Q4R4W6, Brain cDNA, clone: QtrA-12443, similar to human ubiquinol-cytochrome c reductase core protein II(UQCRC2), Macaca fascicularis

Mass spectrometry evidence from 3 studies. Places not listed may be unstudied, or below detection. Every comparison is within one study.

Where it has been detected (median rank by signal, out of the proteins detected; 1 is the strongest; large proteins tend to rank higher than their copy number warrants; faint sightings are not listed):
  sperm | rank 25 of 1500 (1 study)
  liver | rank 760 of 4300 (1 study)

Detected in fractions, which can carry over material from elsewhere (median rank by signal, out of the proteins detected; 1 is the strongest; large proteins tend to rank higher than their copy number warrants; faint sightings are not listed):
  cerebral cortex, synaptosomes | rank 120 of 7900 (1 study)